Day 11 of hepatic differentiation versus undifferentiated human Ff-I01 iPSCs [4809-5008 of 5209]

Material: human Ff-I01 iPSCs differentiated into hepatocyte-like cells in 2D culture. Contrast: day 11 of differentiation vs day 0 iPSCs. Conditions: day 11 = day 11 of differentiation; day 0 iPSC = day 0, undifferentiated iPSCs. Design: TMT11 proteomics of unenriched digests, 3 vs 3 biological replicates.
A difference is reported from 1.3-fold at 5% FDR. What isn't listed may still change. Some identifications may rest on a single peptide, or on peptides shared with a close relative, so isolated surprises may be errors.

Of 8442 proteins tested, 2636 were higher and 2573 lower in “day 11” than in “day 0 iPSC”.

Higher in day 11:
NADH dehydrogenase [ubiquinone] iron-sulfur protein 6, mitochondrial (NDUFS6): 1.4×; TBC1 domain family member 10B (TBC1D10B): 1.4×; Mitochondrial import inner membrane translocase subunit Tim9 (TIMM9): 1.4×; Zinc finger CCCH-type antiviral protein 1 (ZC3HAV1): 1.4×; Protein TASOR 2 (TASOR2): 1.4×; Protein CASP (CUX1): 1.4×; Coiled-coil domain-containing protein 127 (CCDC127): 1.4×; WD repeat-containing protein 13 (WDR13): 1.4×; Replication factor C subunit 1 (RFC1): 1.4×; Palmitoyltransferase ZDHHC5 (ZDHHC5): 1.4×; Thioredoxin-related transmembrane protein 1 (TMX1): 1.4×; M-phase phosphoprotein 8 (MPHOSPH8): 1.4×; C-Jun-amino-terminal kinase-interacting protein 3 (MAPK8IP3): 1.4×; Cytokine-like nuclear factor N-PAC (GLYR1): 1.4×; 39S ribosomal protein L40, mitochondrial (MRPL40): 1.4×; Solute carrier family 12 member 4 (SLC12A4): 1.4×; Cytoplasmic polyadenylation element-binding protein 4 (CPEB4): 1.4×.
Citrate synthase (CS): 1.4×; Peptidyl-tRNA hydrolase (PTRH1): 1.4×; Cytochrome c oxidase subunit 5A, mitochondrial (COX5A): 1.4×; Rap guanine nucleotide exchange factor 2 (RAPGEF2): 1.4×; Endophilin-B1 (SH3GLB1): 1.4×; Breakpoint cluster region protein (BCR): 1.4×; Elongin-A (ELOA): 1.4×; Band 4.1-like protein 5 (EPB41L5): 1.4×; Zinc finger protein 581 (ZNF581): 1.4×; NADH dehydrogenase [ubiquinone] 1 alpha subcomplex subunit 9, mitochondrial (NDUFA9): 1.4×; Glycosaminoglycan xylosylkinase (FAM20B): 1.4×; S1 RNA-binding domain-containing protein 1 (SRBD1): 1.4×; Cullin-7 (CUL7): 1.4×; NADH dehydrogenase [ubiquinone] 1 subunit C2 (NDUFC2): 1.4×; DnaJ homolog subfamily C member 13 (DNAJC13): 1.4×; Zinc finger protein 444 (ZNF444): 1.4×; Histone H1.10 (H1-10): 1.4×.
Sorting nexin-11 (SNX11): 1.4×; Ubiquinol-cytochrome c reductase complex assembly factor 2 (UQCC2): 1.4×; Secretory carrier-associated membrane protein 3 (SCAMP3): 1.4×; Ras-related C3 botulinum toxin substrate 1 (RAC1): 1.4×; Disheveled-associated activator of morphogenesis 1 (DAAM1): 1.4×; A-kinase anchor protein 8-like (AKAP8L): 1.4×; Hyccin (HYCC1): 1.4×; Pterin-4-alpha-carbinolamine dehydratase 2 (PCBD2): 1.4×; Coiled-coil domain-containing protein 90B, mitochondrial (CCDC90B): 1.4×; Myomegalin (PDE4DIP): 1.4×; ADP/ATP translocase 1 (SLC25A4): 1.4×; High mobility group protein 20A (HMG20A): 1.4×; Regulator of chromosome condensation (RCC1): 1.4×; NAD-dependent protein deacetylase sirtuin-2 (SIRT2): 1.4×; Zinc finger protein 318 (ZNF318): 1.4×; Mitochondrial import inner membrane translocase subunit Tim10 B (TIMM10B): 1.4×; Protein kish-A (TMEM167A): 1.4×.
Pleckstrin homology domain-containing family B member 2 (PLEKHB2): 1.4×; Cell division cycle 5-like protein (CDC5L): 1.4×; Mediator of RNA polymerase II transcription subunit 13 (MED13): 1.4×; Protein kish-B (TMEM167B): 1.4×; Ras-related protein Rab-2B (RAB2B): 1.4×; Large ribosomal subunit protein uL14m (MRPL14): 1.4×; Endoplasmin (HSP90B1): 1.4×; NADH dehydrogenase [ubiquinone] 1 beta subcomplex subunit 6 (NDUFB6): 1.4×; ATP synthase subunit g, mitochondrial (ATP5L): 1.4×; 2-oxoglutarate dehydrogenase complex component E1 (OGDH): 1.4×; Protein disulfide-isomerase A6 (PDIA3): 1.4×; Protein-tyrosine sulfotransferase 2 (TPST2): 1.4×; Methyl-CpG-binding domain protein 4 (MBD4): 1.4×; Growth hormone-inducible transmembrane protein (GHITM): 1.4×; Pyruvate dehydrogenase protein X component, mitochondrial (PDHX): 1.4×; MRG/MORF4L-binding protein (MRGBP): 1.4×; Septin-9 (SEPTIN9): 1.4×.
Ras association domain-containing protein 8 (RASSF8): 1.4×; RUN and FYVE domain-containing protein 2 (RUFY2): 1.4×; DBIRD complex subunit ZNF326 (ZNF326): 1.4×; DNAJB11: 1.4×; Protein Wiz (WIZ): 1.4×; Protein FAM162A (FAM162A): 1.4×; Golgi phosphoprotein 3 (GOLPH3): 1.4×; Phosphatidylinositol 4-kinase type 2-alpha (PI4K2A): 1.4×; General transcription factor IIH subunit 1 (GTF2H1): 1.4×; Nuclear receptor corepressor 1 (NCOR1): 1.4×; Extended synaptotagmin-1 (ESYT1): 1.4×; Ras-related protein Rab-4A (RAB4A): 1.4×; Rho GTPase-activating protein 21 (ARHGAP21): 1.4×; Conserved oligomeric Golgi complex subunit 8 (COG8): 1.4×; Ras-related protein Rab-11B (RAB11B): 1.4×; Guanine nucleotide-binding protein G(i) subunit alpha-3 (GNAI3): 1.4×; Zinc finger protein 579 (ZNF579): 1.4×.
Serine/threonine-protein kinase 11-interacting protein (STK11IP): 1.4×; Signal transducing adapter molecule 2 (STAM2): 1.4×; Coiled-coil domain-containing protein 174 (CCDC174): 1.4×; Probable ATP-dependent RNA helicase DDX23 (DDX23): 1.4×; Coatomer subunit alpha (COPA): 1.4×; Large ribosomal subunit protein mL66 (MRPS18A): 1.4×; Cyclin-dependent kinase 5 (CDK5): 1.4×; Zinc finger MYM-type protein 3 (ZMYM3): 1.4×; Heterogeneous nuclear ribonucleoprotein H3 (HNRNPH3): 1.4×; Phosphatidylinositide phosphatase SAC2 (INPP5F): 1.4×; Trimethyllysine dioxygenase, mitochondrial (TMLHE): 1.4×; NBAS subunit of NRZ tethering complex (NBAS): 1.4×; 3-phosphoinositide-dependent protein kinase 1 (PDPK1): 1.4×; Electron transfer flavoprotein-ubiquinone oxidoreductase, mitochondrial (ETFDH): 1.4×; Torsin-2A (TOR2A): 1.4×.

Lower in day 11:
Nuclear pore complex protein Nup205 (NUP205): 1.4×; GATOR2 complex protein MIOS (MIOS): 1.4×; 26S proteasome regulatory subunit 7 (PSMC2): 1.4×; Protocadherin-1 (PCDH1): 1.4×; Cytoplasmic FMR1-interacting protein 1 (CYFIP1): 1.4×; Protein WWC2 (WWC2): 1.4×; Serine/threonine-protein kinase WNK3 (WNK3): 1.4×; Treacle protein (TCOF1): 1.4×; Sedoheptulokinase (SHPK): 1.4×; Drebrin-like protein (DBNL): 1.4×; 5'-3' exoribonuclease 2 (XRN2): 1.4×; Adenylyl cyclase-associated protein 2 (CAP2): 1.4×; Transcription factor E2F4 (E2F4): 1.4×; Nuclear transport factor 2 (NUTF2): 1.4×; Deubiquitinating protein VCPIP1 (VCPIP1): 1.4×; CCR4-NOT transcription complex subunit 2 (CNOT2): 1.4×; Amine oxidase [flavin-containing] A (MAOA): 1.4×; Putative ATP-dependent RNA helicase DHX57 (DHX57): 1.4×; Atypical kinase COQ8A, mitochondrial (COQ8A): 1.4×; Proline-rich protein PRCC (PRCC): 1.4×; Cleavage and polyadenylation specificity factor subunit 6 (CPSF6): 1.4×; U8 snoRNA-decapping enzyme (NUDT16): 1.4×.
Sorting nexin-2 (SNX2): 1.4×; Ras GTPase-activating-like protein IQGAP3 (IQGAP3): 1.4×; Guanine nucleotide-binding protein-like 3 (GNL3): 1.4×; Transcription initiation factor IIB (GTF2B): 1.4×; Vacuolar protein-sorting-associated protein 25 (VPS25): 1.4×; TATA box-binding protein-associated factor RNA polymerase I subunit C (TAF1C): 1.4×; Exosome complex component RRP40 (EXOSC3): 1.4×; Tetratricopeptide repeat protein 9C (TTC9C): 1.4×; Protein LZIC (LZIC): 1.4×; Lysine-rich nucleolar protein 1 (KNOP1): 1.4×; B-cell lymphoma/leukemia 10 (BCL10): 1.4×; Rho GTPase-activating protein 17 (ARHGAP17): 1.4×; Peroxisomal biogenesis factor 19 (PEX19): 1.4×; SEC14 domain and spectrin repeat-containing protein 1 (SESTD1): 1.4×; C-Jun-amino-terminal kinase-interacting protein 4 (SPAG9): 1.4×; 26S proteasome non-ATPase regulatory subunit 14 (PSMD14): 1.4×; RalBP1-associated Eps domain-containing protein 1 (REPS1): 1.4×; DENN domain-containing protein 1A (DENND1A): 1.4×; Zinc finger protein 519 (ZNF519): 1.4×; Menin (MEN1): 1.4×; ADP-ribosylhydrolase ARH3 (ADPRS): 1.4×; Golgi to ER traffic protein 4 homolog (GET4): 1.4×.
Intraflagellar transport protein 81 homolog (IFT81): 1.4×; Phosphoenolpyruvate carboxykinase [GTP], mitochondrial (PCK2): 1.4×; rRNA-processing protein FCF1 homolog (FCF1): 1.4×; Serine/threonine-protein phosphatase 2A 56 kDa regulatory subunit gamma isoform (PPP2R5C): 1.4×; DDB1- and CUL4-associated factor 7 (DCAF7): 1.4×; WD repeat-containing protein 43 (WDR43): 1.4×; Acyl carrier protein, mitochondrial (NDUFAB1): 1.4×; GrpE protein homolog 2, mitochondrial (GRPEL2): 1.4×; Myb-binding protein 1A (MYBBP1A): 1.4×; Intercellular adhesion molecule 1 (ICAM1): 1.3×; Retinoic acid receptor RXR-beta (RXRB): 1.3×; DNA-directed RNA polymerase I subunit RPA2 (POLR1B): 1.3×; Eukaryotic translation initiation factor 4E type 2 (EIF4E2): 1.3×; CCR4-NOT transcription complex subunit 3 (CNOT3): 1.3×; Autophagy-related protein 16-1 (ATG16L1): 1.3×; Microtubule-associated protein 1S (MAP1S): 1.3×; PHD finger protein 21A (PHF21A): 1.3×; ADP-ribosylation factor 1 (ARF1): 1.3×; Protein LSM14 homolog A (LSM14A): 1.3×; Pre-mRNA-splicing factor 38A (PRPF38A): 1.3×; Integral membrane protein 2C (ITM2C): 1.3×; Polyribonucleotide 5-hydroxyl-kinase Clp1 (CLP1): 1.3×.
F-box/LRR-repeat protein 12 (FBXL12): 1.3×; Gamma-tubulin complex component 4 (TUBGCP4): 1.3×; Glutamine amidotransferase-like class 1 domain-containing protein 1 (GATD1): 1.3×; AP-3 complex subunit beta-1 (AP3B1): 1.3×; Large ribosomal subunit protein uL23 (RPL23A): 1.3×; Cyclin-G-associated kinase (GAK): 1.3×; Transcription initiation factor TFIID subunit 7 (TAF7): 1.3×; Rho GTPase-activating protein 35 (ARHGAP35): 1.3×; 26S proteasome regulatory subunit 4 (PSMC1): 1.3×; Nuclear valosin-containing protein-like (NVL): 1.3×; Zinc finger protein 462 (ZNF462): 1.3×; Density-regulated protein (DENR): 1.3×; Protein argonaute-1 (AGO1): 1.3×; Zinc finger MIZ domain-containing protein 1 (ZMIZ1): 1.3×; Probable E3 ubiquitin-protein ligase HERC4 (HERC4): 1.3×; Small ribosomal subunit protein uS5 (RPS2): 1.3×; WD repeat-containing protein 74 (WDR74): 1.3×; Cytoplasmic dynein 1 light intermediate chain 2 (DYNC1LI2): 1.3×; CCR4-NOT transcription complex subunit 7 (CNOT7): 1.3×; Core-binding factor subunit beta (CBFB): 1.3×; Exosome complex component RRP4 (EXOSC2): 1.3×; Heat shock protein 75 kDa, mitochondrial (TRAP1): 1.3×.
Exosome complex component RRP43 (EXOSC8): 1.3×; Glycogen synthase kinase-3 alpha (GSK3A): 1.3×; Heat shock 70 kDa protein 4L (HSPA4L): 1.3×; Large ribosomal subunit protein uL11 (RPL12): 1.3×; PCI domain-containing protein 2 (PCID2): 1.3×; Nuclear receptor corepressor 2 (NCOR2): 1.3×; Mitochondrial inner membrane protein OXA1L (OXA1L): 1.3×; MARCKS-related protein (MARCKSL1): 1.3×; Neurofibromin (NF1): 1.3×; V-type proton ATPase subunit C 1 (ATP6V1C1): 1.3×; FMR1-interacting protein NUFIP2 (NUFIP2): 1.3×; Striatin-4 (STRN4): 1.3×.